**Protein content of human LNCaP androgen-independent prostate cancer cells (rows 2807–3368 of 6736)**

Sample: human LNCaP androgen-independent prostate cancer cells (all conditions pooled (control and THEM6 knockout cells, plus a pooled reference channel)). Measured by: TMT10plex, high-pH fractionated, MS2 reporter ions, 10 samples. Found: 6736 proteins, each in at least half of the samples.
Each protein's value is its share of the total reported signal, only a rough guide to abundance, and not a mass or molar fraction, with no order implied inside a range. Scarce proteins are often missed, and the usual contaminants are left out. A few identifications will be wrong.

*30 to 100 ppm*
ATP-binding cassette sub-family B member 6 (ABCB6)
Phosphatidylserine lipase ABHD16A (ABHD16A)
Monoacylglycerol lipase ABHD2 (ABHD2)
Abl interactor 1 (ABI1)
Active breakpoint cluster region-related protein (ABR)
BRCA1-A complex subunit Abraxas 1 (ABRAXAS1)
Acyl-CoA dehydrogenase family member 10 (ACAD10)
Low molecular weight phosphotyrosine protein phosphatase (ACP1)
Prostatic acid phosphatase (ACP3)
Acireductone dioxygenase (ADI1)
2-aminoethanethiol dioxygenase (ADO)
ATPase family gene 2 protein homolog A (AFG2A)
N(4)-(beta-N-acetylglucosaminyl)-L-asparaginase (AGA)
Arf-GAP with GTPase, ANK repeat and PH domain-containing protein 3 (AGAP3)
Allograft inflammatory factor 1-like (AIF1L)
A-kinase anchor protein 8 (AKAP8)
Delta-aminolevulinic acid dehydratase (ALAD)
Ankyrin repeat domain-containing protein 16 (ANKRD16)
AP-2 complex subunit sigma (AP2S1)
Amyloid-beta A4 precursor protein-binding family A member 2 (APBA2)
Serine/threonine-protein kinase A-Raf (ARAF)
Rho GTPase-activating protein 10 (ARHGAP10)
Rho GTPase-activating protein 17 (ARHGAP17)
Rho GTPase-activating protein 6 (ARHGAP6)
Rho guanine nucleotide exchange factor 1 (ARHGEF1)
Rho guanine nucleotide exchange factor 12 (ARHGEF12)
Rho guanine nucleotide exchange factor 2 (ARHGEF2)
ADP-ribosylation factor-like protein 1 (ARL1)
Armadillo-like helical domain-containing protein 3 (ARMH3)
Activating signal cointegrator 1 complex subunit 1 (ASCC1)
Histone-lysine N-methyltransferase ASH1L (ASH1L)
Sodium/potassium-transporting ATPase subunit beta-1 (ATP1B1)
Calcium-transporting ATPase type 2C member 1 (ATP2C1)
Renin receptor (ATP6AP2)
V-type proton ATPase subunit d 1 (ATP6V0D1)
V-type proton ATPase subunit H (ATP6V1H)
Copper-transporting ATPase 1 (ATP7A)
ATP synthase mitochondrial F1 complex assembly factor 1 (ATPAF1)
BRISC and BRCA1-A complex member 1 (BABAM1)
BAG family molecular chaperone regulator 3 (BAG3)
BAG family molecular chaperone regulator 5 (BAG5)
BRCA1-associated RING domain protein 1 (BARD1)
Bromodomain adjacent to zinc finger domain protein 1A (BAZ1A)
B-cell receptor-associated protein 29 (BCAP29)
2-oxoisovalerate dehydrogenase subunit alpha, mitochondrial (BCKDHA)
Branched-chain alpha-ketoacid dehydrogenase kinase (BCKDK)
Bleomycin hydrolase (BLMH)
Breast cancer type 2 susceptibility protein (BRCA2)
BRI3-binding protein (BRI3BP)
Protein BRICK1 (BRK1)
Seipin (BSCL2)
UPF0461 protein C5orf24 (C5orf24)
F-actin-capping protein subunit alpha-1 (CAPZA1)
Calcium-regulated heat-stable protein 1 (CARHSP1)
F-actin-uncapping protein LRRC16A (CARMIL1)
Carnosine N-methyltransferase (CARNMT1)
Core-binding factor subunit beta (CBFB)
Coiled-coil domain-containing protein 186 (CCDC186)
Coiled-coil domain-containing protein 43 (CCDC43)
Cyclin-T1 (CCNT1)
Membrane cofactor protein (CD46)
Hsp90 co-chaperone Cdc37-like 1 (CDC37L1)
CDP-diacylglycerol--inositol 3-phosphatidyltransferase (CDIPT)
Chromatin assembly factor 1 subunit A (CHAF1A)
Chromodomain-helicase-DNA-binding protein 8 (CHD8)
Choline dehydrogenase, mitochondrial (CHDH)
Rab proteins geranylgeranyltransferase component A 1 (CHM)
Charged multivesicular body protein 1b (CHMP1B)
Charged multivesicular body protein 3 (CHMP3)
Charged multivesicular body protein 5 (CHMP5)
Cytoskeleton-associated protein 2-like (CKAP2L)
ATP-dependent Clp protease proteolytic subunit, mitochondrial (CLPP)
Protein CMSS1 (CMSS1)
CKLF-like MARVEL transmembrane domain-containing protein 6 (CMTM6)
Metal transporter CNNM3 (CNNM3)
CCR4-NOT transcription complex subunit 10 (CNOT10)
Conserved oligomeric Golgi complex subunit 8 (COG8)
COMM domain-containing protein 10 (COMMD10)
COMM domain-containing protein 2 (COMMD2)
COMM domain-containing protein 8 (COMMD8)
COP9 signalosome complex subunit 6 (COPS6)
Ubiquinone biosynthesis O-methyltransferase, mitochondrial (COQ3)
Ubiquinone biosynthesis protein COQ9, mitochondrial (COQ9)
Coactosin-like protein (COTL1)
Cytochrome c oxidase subunit 7A2-like, mitochondrial (COX7A2L)
Cytochrome c oxidase subunit 7C, mitochondrial (COX7C)
Cleavage and polyadenylation specificity factor subunit 2 (CPSF2)
Cleavage and polyadenylation specificity factor subunit 3 (CPSF3)
CREB-binding protein (CREBBP)
Tyrosine-protein kinase CSK (CSK)
Casein kinase I isoform alpha (CSNK1A1)
Cytoplasmic tRNA 2-thiolation protein 2 (CTU2)
Cytochrome b5 type B (CYB5B)
Cytochrome b-245 chaperone 1 (CYBC1)
Lariat debranching enzyme (DBR1)
DDB1- and CUL4-associated factor 8 (DCAF8)
Deoxycytidylate deaminase (DCTD)
Dynactin subunit 4 (DCTN4)
D-dopachrome decarboxylase (DDT/DDTL)
Probable ATP-dependent RNA helicase DDX28 (DDX28)
ATP-dependent DNA helicase DDX31 (DDX31)
ATP-dependent RNA helicase DDX55 (DDX55)
Deoxyribose-phosphate aldolase (DERA)
Dihydroorotate dehydrogenase (quinone), mitochondrial (DHODH)
Putative ATP-dependent RNA helicase DHX57 (DHX57)
ATP-dependent RNA helicase DHX8 (DHX8)
Exosome complex exonuclease RRP44 (DIS3)
Disks large-associated protein 4 (DLGAP4)
ATP synthase subunit s, mitochondrial (DMAC2L)
Dynein axonemal assembly factor 5 (DNAAF5)
DnaJ homolog subfamily C member 2 (DNAJC2)
Dedicator of cytokinesis protein 1 (DOCK1)
Dedicator of cytokinesis protein 10 (DOCK10)
Dedicator of cytokinesis protein 6 (DOCK6)
Protein DOP1B (DOP1B)
Dihydropyrimidinase-related protein 5 (DPYSL5)
3-beta-hydroxysteroid-Delta(8),Delta(7)-isomerase (EBP)
Eukaryotic translation initiation factor 4E transporter (EIF4ENIF1)
Elongator complex protein 3 (ELP3)
ER membrane protein complex subunit 2 (EMC2)
ER membrane protein complex subunit 3 (EMC3)
Nucleoside diphosphate phosphatase ENTPD5 (ENTPD5)
Ephrin type-B receptor 4 (EPHB4)
ELKS/Rab6-interacting/CAST family member 1 (ERC1)
General transcription and DNA repair factor IIH helicase subunit XPD (ERCC2)
Ergosterol biosynthetic protein 28 homolog (ERG28)
Epithelial splicing regulatory protein 2 (ESRP2)
Persulfide dioxygenase ETHE1, mitochondrial (ETHE1)
Exocyst complex component 3 (EXOC3)
Exocyst complex component 4 (EXOC4)
Exosome complex component RRP42 (EXOSC7)
Fatty-acid amide hydrolase 1 (FAAH)
Serine protease FAM111A (FAM111A)
Protein FAM162A (FAM162A)
Protein FAM177A1 (FAM177A1)
Protein FAM76A (FAM76A)
Protein FAM98A (FAM98A)
FAST kinase domain-containing protein 2, mitochondrial (FASTKD2)
F-box only protein 22 (FBXO22)
FHF complex subunit HOOK interacting protein 2A (FHIP2A)
Formin-binding protein 1-like (FNBP1L)
Protein furry homolog-like (FRYL)
Large ribosomal subunit protein mL64 (GADD45GIP1)
Galactokinase (GALK1)
Intron Large complex component GCFC2 (GCFC2)
Glycerophosphodiester phosphodiesterase 1 (GDE1)
Lysophospholipase D GDPD1 (GDPD1)
ADP-ribosylation factor-binding protein GGA1 (GGA1)
Vitamin K-dependent gamma-carboxylase (GGCX)
Growth hormone-inducible transmembrane protein (GHITM)
Beta-galactosidase (GLB1)
mRNA export factor GLE1 (GLE1)
Glomulin (GLMN)
Glutamine synthetase (GLUL)
Glucosamine-6-phosphate deaminase 2 (GNPDA2)
Golgi SNAP receptor complex member 1 (GOSR1)
G patch domain-containing protein 1 (GPATCH1)
Protein Aster-C (GRAMD1C)
Growth factor receptor-bound protein 10 (GRB10)
Glutathione S-transferase theta-2B (GSTT2B/GSTT2)
Glycogenin-1 (GYG1)
Glycogen [starch] synthase, muscle (GYS1)
HAUS augmin-like complex subunit 4 (HAUS4)
HAUS augmin-like complex subunit 6 (HAUS6)
Guanosine-3',5'-bis(diphosphate) 3'-pyrophosphohydrolase MESH1 (HDDC3)
Haloacid dehalogenase-like hydrolase domain-containing protein 3 (HDHD3)
E3 ubiquitin-protein ligase HECTD3 (HECTD3)
Protein HEXIM1 (HEXIM1)
Protein HGH1 homolog (HGH1)
HIRA-interacting protein 3 (HIRIP3)
Protein Hook homolog 3 (HOOK3)
Heat shock-related 70 kDa protein 2 (HSPA2)
Hsp70-binding protein 1 (HSPBP1)
Serine protease HTRA2, mitochondrial (HTRA2)
Isoamyl acetate-hydrolyzing esterase 1 homolog (IAH1)
Isocitrate dehydrogenase [NAD] subunit gamma, mitochondrial (IDH3G)
Isopentenyl-diphosphate Delta-isomerase 1 (IDI1)
Intraflagellar transport protein 74 homolog (IFT74)
Insulin-like growth factor 2 mRNA-binding protein 3 (IGF2BP3)
Immunoglobulin superfamily member 8 (IGSF8)
Inosine-5'-monophosphate dehydrogenase 1 (IMPDH1)
Integrator complex subunit 8 (INTS8)
Ras GTPase-activating-like protein IQGAP2 (IQGAP2)
IQ motif and SEC7 domain-containing protein 1 (IQSEC1)
Ubiquitin-like protein ISG15 (ISG15)
Pre-mRNA-splicing factor ISY1 homolog (ISY1)
Integrin alpha-2 (ITGA2)
Bifunctional arginine demethylase and lysyl-hydroxylase JMJD6 (JMJD6)
Junctophilin-1 (JPH1)
Transcription factor JunD (JUND)
Lysine-specific demethylase 5A (KDM5A)
Kelch-like ECH-associated protein 1 (KEAP1)
Ketohexokinase (KHK)
Dyslexia-associated protein KIAA0319-like protein (KIAA0319L)
Uncharacterized protein KIAA2013 (KIAA2013)
Kinase D-interacting substrate of 220 kDa (KIDINS220)
Kinesin-like protein KIF23 (KIF23)
Importin subunit alpha-4 (KPNA3)
Ragulator complex protein LAMTOR3 (LAMTOR3)
Ragulator complex protein LAMTOR5 (LAMTOR5)
Glutathione S-transferase LANCL1 (LANCL1)
LEM domain-containing protein 2 (LEMD2)
Inner nuclear membrane protein Man1 (LEMD3)
LIM domain-containing protein 1 (LIMD1)
LLGL scribble cell polarity complex component 2 (LLGL2)
Ligand-dependent nuclear receptor-interacting factor 1 (LRIF1)
Tyrosine-protein kinase Lyn (LYN)
Lysophospholipase-like protein 1 (LYPLAL1)
Macoilin (MACO1)
m-AAA protease-interacting protein 1, mitochondrial (MAIP1)
Dual specificity mitogen-activated protein kinase kinase 1 (MAP2K1)
Mitogen-activated protein kinase 14 (MAPK14)
Mitogen-activated protein kinase 9 (MAPK9)
Methionine adenosyltransferase 2 subunit beta (MAT2B)
Myoglobin (MB)
Acyl-coenzyme A thioesterase MBLAC2 (MBLAC2)
Calcium uniporter protein, mitochondrial (MCU)
NAD-dependent malic enzyme, mitochondrial (ME2)
Mediator of RNA polymerase II transcription subunit 16 (MED16)
eEF1A lysine and N-terminal methyltransferase (METTL13)
tRNA N(3)-cytidine methyltransferase METTL2B (METTL2B)
MICAL-like protein 1 (MICALL1)
Mitochondrial dynamics protein MIEF1 (MIEF1)
Mitochondrial dynamics protein MID49 (MIEF2)
Migration and invasion enhancer 1 (MIEN1)
GATOR2 complex protein MIOS (MIOS)
Protein ENL (MLLT1)
ER membrane protein complex subunit 5 (MMGT1)
Molybdopterin synthase catalytic subunit (MOCS2)
U3 small nucleolar ribonucleoprotein protein MPP10 (MPHOSPH10)
M-phase phosphoprotein 8 (MPHOSPH8)
Mannose-6-phosphate isomerase (MPI)
3-mercaptopyruvate sulfurtransferase (MPST)
Large ribosomal subunit protein bL19m (MRPL19)
Large ribosomal subunit protein mL45 (MRPL45)
Large ribosomal subunit protein mL53 (MRPL53)
Small ribosomal subunit protein bS1m (MRPS28)
mRNA turnover protein 4 homolog (MRTO4)
Protein misato homolog 1 (MSTO1)
5-formyltetrahydrofolate cyclo-ligase (MTHFS)
Translation initiation factor IF-2, mitochondrial (MTIF2)
Translation initiation factor IF-3, mitochondrial (MTIF3)
Myotubularin-related protein 12 (MTMR12)
Phosphatidylinositol-3,5-bisphosphate 3-phosphatase MTMR6 (MTMR6)
Metaxin-1 (MTX1)
Metaxin-2 (MTX2)
Unconventional myosin-XIX (MYO19)
Unconventional myosin-Va (MYO5A)
N-alpha-acetyltransferase 35, NatC auxiliary subunit (NAA35)
NEDD8-activating enzyme E1 regulatory subunit (NAE1)
N-acetyl-D-glucosamine kinase (NAGK)
Gamma-soluble NSF attachment protein (NAPG)
Condensin-2 complex subunit D3 (NCAPD3)
Nuclear receptor corepressor 1 (NCOR1)
Nicastrin (NCSTN)
Protein NDRG2 (NDRG2)
NADH dehydrogenase [ubiquinone] 1 alpha subcomplex assembly factor 4 (NDUFAF4)
NADH dehydrogenase [ubiquinone] 1 subunit C2 (NDUFC2/NDUFC2-KCTD14)
Adaptin ear-binding coat-associated protein 1 (NECAP1)
Endonuclease 8-like 2 (NEIL2)
Neudesin (NENF)
Nuclear factor 1 A-type (NFIA)
NF-X1-type zinc finger protein NFXL1 (NFXL1)
Nuclear transcription factor Y subunit gamma (NFYC)
Na(+)/H(+) exchange regulatory cofactor NHE-RF2 (NHERF2)
Protein NipSnap homolog 3A (NIPSNAP3A)
60S ribosomal export protein NMD3 (NMD3)
NOP protein chaperone 1 (NOPCHAP1)
Nucleoplasmin-3 (NPM3)
Ribosome biogenesis protein NSA2 homolog (NSA2)
Histone-lysine N-methyltransferase, H3 lysine-36 specific (NSD1)
Histone-lysine N-methyltransferase NSD2 (NSD2)
Histone-lysine N-methyltransferase NSD3 (NSD3)
tRNA (cytosine(72)-C(5))-methyltransferase NSUN6 (NSUN6)
Cytosolic 5'-nucleotidase 3A (NT5C3A)
7-methylguanosine phosphate-specific 5'-nucleotidase (NT5C3B)
Diphosphoinositol polyphosphate phosphohydrolase 1 (NUDT3)
Diphosphoinositol polyphosphate phosphohydrolase 2 (NUDT4/NUDT4B)
ADP-sugar pyrophosphatase (NUDT5)
Nucleoside diphosphate-linked moiety X motif 6 (NUDT6)
Nucleoporin NUP42 (NUP42)
Nucleoporin p54 (NUP54)
Nucleoporin p58/p45 (NUP58)
Nuclear pore complex protein Nup85 (NUP85)
Nucleolar and spindle-associated protein 1 (NUSAP1)
Nuclear valosin-containing protein-like (NVL)
Protein odr-4 homolog (ODR4)
Opioid growth factor receptor (OGFR)
Origin recognition complex subunit 4 (ORC4)
ORM1-like protein 2 (ORMDL2)
tRNA N6-adenosine threonylcarbamoyltransferase (OSGEP)
Mitochondrial inner membrane protein OXA1L (OXA1L)
Protein PALS1 (PALS1)
PAN2-PAN3 deadenylation complex catalytic subunit PAN2 (PAN2)
Protein mono-ADP-ribosyltransferase PARP12 (PARP12)
Poly [ADP-ribose] polymerase 2 (PARP2)
Protein PAT1 homolog 1 (PATL1)
Pterin-4-alpha-carbinolamine dehydratase 2 (PCBD2)
Propionyl-CoA carboxylase beta chain, mitochondrial (PCCB)
Choline-phosphate cytidylyltransferase A (PCYT1A)
Programmed cell death protein 10 (PDCD10)
PDZ and LIM domain protein 7 (PDLIM7)
Peroxisome assembly protein 12 (PEX12)
Prefoldin subunit 5 (PFDN5)
6-phosphofructo-2-kinase/fructose-2,6-bisphosphatase 2 (PFKFB2)
Geranylgeranyl transferase type-1 subunit beta (PGGT1B)
Phosphoacetylglucosamine mutase (PGM3)
Phytanoyl-CoA dioxygenase, peroxisomal (PHYH)
Phosphatidylinositol 4-kinase type 2-alpha (PI4K2A)
PIH1 domain-containing protein 1 (PIH1D1)
Plakophilin-2 (PKP2)
1-phosphatidylinositol 4,5-bisphosphate phosphodiesterase beta-3 (PLCB3)
Calcium-independent phospholipase A2-gamma (PNPLA8)
Pogo transposable element with KRAB domain (POGK)
Pogo transposable element with ZNF domain (POGZ)
DNA polymerase alpha subunit B (POLA2)
DNA polymerase epsilon catalytic subunit A (POLE)
Protein POLR1D, isoform 2 (POLR1D)
DNA-directed RNA polymerase III subunit RPC1 (POLR3A)
Nuclear envelope pore membrane protein POM 121C (POM121C)
Proteasome maturation protein (POMP)
Peptidyl-prolyl cis-trans isomerase H (PPIH)
Peptidyl-prolyl cis-trans isomerase-like 1 (PPIL1)
Serine/threonine-protein phosphatase PP1-beta catalytic subunit (PPP1CB)
Serine/threonine-protein phosphatase PP1-gamma catalytic subunit (PPP1CC)
Serine/threonine-protein phosphatase 2A 65 kDa regulatory subunit A beta isoform (PPP2R1B)
Serine/threonine-protein phosphatase 2A 55 kDa regulatory subunit B delta isoform (PPP2R2D)
Serine/threonine-protein phosphatase 2A 56 kDa regulatory subunit epsilon isoform (PPP2R5E)
Serine/threonine-protein phosphatase 4 regulatory subunit 2 (PPP4R2)
Serine/threonine-protein phosphatase 4 regulatory subunit 3A (PPP4R3A)
Protein regulator of cytokinesis 1 (PRC1)
DNA primase large subunit (PRIM2)
cAMP-dependent protein kinase type II-beta regulatory subunit (PRKAR2B)
Protein kinase C delta type (PRKCD)
Protein kinase C iota type (PRKCI)
Pre-mRNA-processing factor 39 (PRPF39)
Proline-rich protein 12 (PRR12)
26S proteasome non-ATPase regulatory subunit 9 (PSMD9)
Proteasome assembly chaperone 1 (PSMG1)
Prostaglandin reductase 3 (PTGR3)
Pumilio homolog 2 (PUM2)
KH domain-containing RNA-binding protein QKI (QKI)
Rab11 family-interacting protein 1 (RAB11FIP1)
Ras-related protein Rab-35 (RAB35)
Ras-related protein Rab-9A (RAB9A)
Geranylgeranyl transferase type-2 subunit beta (RABGGTB)
Cell cycle checkpoint protein RAD1 (RAD1)
Ral GTPase-activating protein subunit alpha-1 (RALGAPA1)
Pre-mRNA-splicing factor RBM22 (RBM22)
RNA-binding protein 45 (RBM45)
Retinol dehydrogenase 13 (RDH13)
Receptor expression-enhancing protein 6 (REEP6)
Reticulophagy regulator 3 (RETREG3)
RAD50-interacting protein 1 (RINT1)
Receptor-interacting serine/threonine-protein kinase 1 (RIPK1)
Ribonuclease H2 subunit C (RNASEH2C)
Protein rogdi homolog (ROGDI)
Ribosomal protein eL42-like (RPL36AL)
Regulatory-associated protein of mTOR (RPTOR)
Ribonucleoside-diphosphate reductase subunit M2 B (RRM2B)
Replication termination factor 2 (RTF2)
Rhotekin (RTKN)
Protein Smaug homolog 2 (SAMD4B)
SAP30-binding protein (SAP30BP)
Scavenger receptor class B member 1 (SCARB1)
Protein transport protein Sec24D (SEC24D)
Translocation protein SEC62 (SEC62)
Septin-5 (SEPTIN5)
Histone-lysine N-methyltransferase SETDB1 (SETDB1)
N-sulphoglucosamine sulphohydrolase (SGSH)
Small glutamine-rich tetratricopeptide repeat-containing protein alpha (SGTA)
SH3 domain-containing kinase-binding protein 1 (SH3KBP1)
Serine hydroxymethyltransferase, cytosolic (SHMT1)
Protein Shroom2 (SHROOM2)
Sialate O-acetylesterase (SIAE)
Signal-induced proliferation-associated 1-like protein 3 (SIPA1L3)
S-phase kinase-associated protein 1 (SKP1)
SLAIN motif-containing protein 2 (SLAIN2)
Solute carrier family 25 member 16 (SLC25A16)
Mitochondrial adenyl nucleotide antiporter SLC25A25 (SLC25A25)
ADP/ATP translocase 1 (SLC25A4)
Zinc transporter SLC39A7 (SLC39A7)
Ribosome biogenesis protein SLX9 homolog (SLX9)
Stromal membrane-associated protein 2 (SMAP2)
SWI/SNF-related matrix-associated actin-dependent regulator of chromatin subfamily A containing DEAD/H box 1 (SMARCAD1)
Structural maintenance of chromosomes protein 5 (SMC5)
Serine/threonine-protein kinase SMG1 (SMG1)
Small integral membrane protein 12 (SMIM12)
Synaptosomal-associated protein 29 (SNAP29)
U4/U6.U5 small nuclear ribonucleoprotein 27 kDa protein (SNRNP27)
Sorting nexin-12 (SNX12)
SPATS2-like protein (SPATS2L)
Signal peptidase complex subunit 3 (SPCS3)
Mitochondrial inner membrane m-AAA protease component paraplegin (SPG7)
SPRY domain-containing protein 4 (SPRYD4)
Serine palmitoyltransferase 1 (SPTLC1)
Sequestosome-1 (SQSTM1)
SRC kinase signaling inhibitor 1 (SRCIN1)
Splicing regulatory glutamine/lysine-rich protein 1 (SREK1)
Serum response factor-binding protein 1 (SRFBP1)
Serine/arginine repetitive matrix protein 1 (SRRM1)
Serine/arginine-rich splicing factor 10 (SRSF10)
Cohesin subunit SA-1 (STAG1)
Signal transducing adapter molecule 2 (STAM2)
Serine/threonine-protein kinase 38-like (STK38L)
Syntaxin-8 (STX8)
Inactive C-alpha-formylglycine-generating enzyme 2 (SUMF2)
Small ubiquitin-related modifier 1 (SUMO1)
Synaptogyrin-2 (SYNGR2)
Transcription initiation factor TFIID subunit 6 (TAF6)
Serine/threonine-protein kinase TAO2 (TAOK2)
Protein TASOR 2 (TASOR2)
TBC1 domain family member 10B (TBC1D10B)
TBC1 domain family member 15 (TBC1D15)
TBC1 domain family member 17 (TBC1D17)
Tubulin-specific chaperone C (TBCC)
Tandem C2 domains nuclear protein (TC2N)
Transcription factor 20 (TCF20)
Telomere length regulation protein TEL2 homolog (TELO2)
THO complex subunit 7 (THOC7)
Mitochondrial import inner membrane translocase subunit Tim10 (TIMM10)
Complex I assembly factor TIMMDC1, mitochondrial (TIMMDC1)
Transducin-like enhancer protein 3 (TLE3)
Bax inhibitor 1 (TMBIM6)
BOS complex subunit TMEM147 (TMEM147)
Putative divalent cation/proton antiporter TMEM165 (TMEM165)
Protein kish-B (TMEM167B)
Transmembrane protein 201 (TMEM201)
Transmembrane protein 245 (TMEM245)
Transmembrane protein 33 (TMEM33)
Thiol S-methyltransferase TMT1A (TMT1A)
Protein disulfide-isomerase TMX3 (TMX3)
Transportin-3 (TNPO3)
Trinucleotide repeat-containing gene 6B protein (TNRC6B)
Thiopurine S-methyltransferase (TPMT)
Translationally-controlled tumor protein (TPT1)
Trafficking kinesin-binding protein 2 (TRAK2)
E3 ubiquitin-protein ligase TRIM33 (TRIM33)
TRIO and F-actin-binding protein (TRIOBP)
Pachytene checkpoint protein 2 homolog (TRIP13)
tRNA (guanine(26)-N(2))-dimethyltransferase (TRMT1)
Tuberin (TSC2)
Testis-specific Y-encoded-like protein 1 (TSPYL1)
Pre-rRNA-processing protein TSR2 homolog (TSR2)
Tetratricopeptide repeat protein 5 (TTC5)
Golgi apparatus membrane protein TVP23 homolog B (TVP23B/TVP23C)
Thioredoxin reductase 2, mitochondrial (TXNRD2)
Ubiquitin-like modifier-activating enzyme 5 (UBA5)
Ubiquitin-conjugating enzyme E2 Q1 (UBE2Q1)
Ubiquitin-conjugating enzyme E2 S (UBE2S)
Ubiquitin-conjugating enzyme E2 T (UBE2T)
Ubiquilin-2 (UBQLN2)
Uridine-cytidine kinase 2 (UCK2)
Ubiquitin-fold modifier-conjugating enzyme 1 (UFC1)
Ubiquitin recognition factor in ER-associated degradation protein 1 (UFD1)
BRCA1-A complex subunit RAP80 (UIMC1)
Uroporphyrinogen decarboxylase (UROD)
Ubiquitin carboxyl-terminal hydrolase 16 (USP16)
Ubiquitin carboxyl-terminal hydrolase 19 (USP19)
Vasodilator-stimulated phosphoprotein (VASP)
Transcription cofactor vestigial-like protein 4 (VGLL4)
Vacuolar protein sorting-associated protein 28 homolog (VPS28)
Vacuolar protein sorting-associated protein 51 homolog (VPS51)
Actin-binding protein WASF3 (WASF3)
WD repeat-containing protein 37 (WDR37)
NEDD4-like E3 ubiquitin-protein ligase WWP1 (WWP1)
Protein YIPF6 (YIPF6)
3'-5' RNA helicase YTHDC2 (YTHDC2)
YTH domain-containing family protein 1 (YTHDF1)
Zinc finger CCCH domain-containing protein 13 (ZC3H13)
Zinc finger protein 687 (ZNF687)
Zinc finger protein 768 (ZNF768)
Zinc finger protein 800 (ZNF800)
Zinc-regulated GTPase metalloprotein activator 1A (ZNG1A)

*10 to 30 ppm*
Disintegrin and metalloproteinase domain-containing protein 15 (ADAM15)
AF4/FMR2 family member 4 (AFF4)
Alpha-1,3/1,6-mannosyltransferase ALG2 (ALG2)
Apolipoprotein L2 (APOL2)
Apolipoprotein L3 (APOL3)
Arginase-2, mitochondrial (ARG2)
Tether containing UBX domain for GLUT4 (ASPSCR1)
Dehydrogenase/reductase SDR family member 6 (BDH2)
E3 ubiquitin-protein ligase CBL (CBL)
Cell division cycle-associated protein 2 (CDCA2)
CDK5 regulatory subunit-associated protein 2 (CDK5RAP2)
Claudin-3 (CLDN3)
Conserved oligomeric Golgi complex subunit 4 (COG4)
EF-hand calcium-binding domain-containing protein 4A (CRACR2B)
Cartilage-associated protein (CRTAP)
Probable ATP-dependent RNA helicase DDX59 (DDX59)
Dehydrogenase/reductase SDR family member 2, mitochondrial (DHRS2)
Enoyl-CoA hydratase domain-containing protein 3, mitochondrial (ECHDC3)
ER membrane protein complex subunit 8 (EMC8)
3'-5' exoribonuclease 1 (ERI1)
Exocyst complex component 6B (EXOC6B)
Protein FAM3A (FAM3A)
GDP-D-glucose phosphorylase 1 (GDPGP1)
Ganglioside GM2 activator (GM2A)
Guanine nucleotide-binding protein G(I)/G(S)/G(O) subunit gamma-12 (GNG12)
Homogentisate 1,2-dioxygenase (HGD)
Homeobox protein Hox-B13 (HOXB13)
Heat shock 70 kDa protein 13 (HSPA13)
Iron-sulfur cluster assembly 2 homolog, mitochondrial (ISCA2)
Inosine triphosphate pyrophosphatase (ITPA)
Kinesin-like protein KIF2C (KIF2C)
Plastin-2 (LCP1)
Mitotic spindle assembly checkpoint protein MAD2A (MAD2L1)
Amine oxidase [flavin-containing] B (MAOB)
Microtubule-associated protein RP/EB family member 2 (MAPRE2)
Glutathione S-transferase 3, mitochondrial (MGST3)
Misshapen-like kinase 1 (MINK1)
Multiple inositol polyphosphate phosphatase 1 (MINPP1)
Large ribosomal subunit protein bL34m (MRPL34)
Large ribosomal subunit protein mL41 (MRPL41)
Small ribosomal subunit protein mS25 (MRPS25)
ATP synthase F(0) complex subunit 8 (MT-ATP8)
N-alpha-acetyltransferase 30 (NAA30)
Nuclear receptor coactivator 2 (NCOA2)
Protein NEDD1 (NEDD1)
60S ribosome subunit biogenesis protein NIP7 homolog (NIP7)
Protein NipSnap homolog 2 (NIPSNAP2)
Oxidation resistance protein 1 (OXR1)
Beta-parvin (PARVB)
PRKC apoptosis WT1 regulator protein (PAWR)
Myomegalin (PDE4DIP)
Plasmolipin (PLLP)
Ribonuclease P protein subunit p20 (POP7)
Peptidyl-prolyl cis-trans isomerase-like 4 (PPIL4)
Protein arginine N-methyltransferase 6 (PRMT6)
Proteasome activator complex subunit 3 (PSME3)
Periodic tryptophan protein 1 homolog (PWP1)
Dihydropteridine reductase (QDPR)
E3 ubiquitin-protein ligase RNF14 (RNF14)
Mitochondrial mRNA pseudouridine synthase RPUSD3 (RPUSD3)
Syntenin-2 (SDCBP2)
Septin-8 (SEPTIN8)
SLC35A4 upstream open reading frame protein (SLC35A4)
Structural maintenance of chromosomes protein 6 (SMC6)
Nonsense-mediated mRNA decay factor SMG7 (SMG7)
Survival of motor neuron-related-splicing factor 30 (SMNDC1)
Small nuclear ribonucleoprotein Sm D1 (SNRPD1)
Sorting nexin-27 (SNX27)
Sulfiredoxin-1 (SRXN1)
Signal transducing adapter molecule 1 (STAM)
STAM-binding protein (STAMBP)
Nesprin-1 (SYNE1)
Serine/threonine-protein kinase TAO3 (TAOK3)
RISC-loading complex subunit TARBP2 (TARBP2)
F-box-like/WD repeat-containing protein TBL1X (TBL1X)
Transcription elongation factor A protein-like 3 (TCEAL3/TCEAL6/TCEAL5)
Tight junction-associated protein 1 (TJAP1)
Transmembrane protein 70, mitochondrial (TMEM70)
Transmembrane protein 87A (TMEM87A)
TOM1-like protein 2 (TOM1L2)
DNA topoisomerase 2-binding protein 1 (TOPBP1)
tRNA 2'-phosphotransferase 1 (TRPT1)
Ufm1-specific protease 2 (UFSP2)
Intermembrane lipid transfer protein VPS13C (VPS13C)
Vacuolar protein-sorting-associated protein 25 (VPS25)
WD and tetratricopeptide repeats protein 1 (WDTC1)
Zinc finger CCCH domain-containing protein 11A (ZC3H11A)
Zyxin (ZYX)